Bordetella pertussis rpsE, Small ribosomal subunit protein uS5

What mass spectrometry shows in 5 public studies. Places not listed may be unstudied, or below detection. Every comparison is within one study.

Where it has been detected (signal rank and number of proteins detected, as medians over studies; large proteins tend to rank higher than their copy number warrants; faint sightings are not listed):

cultured cells; rank 290 of 1500 (4 studies, 72 to 520)

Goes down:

JN1 rplN 5'-UTR mutant vs wild type, in Bordetella pertussis Tohama I bacterial cells grown in Stainer-Scholte medium: 2.5× (n=3)
18 h 45 min vs 12 h of batch culture, in Bordetella pertussis Tohama I cells from batch bioreactor cultures in chemically defined Stainer-Scholte-derived medium: 1.5× (n=3)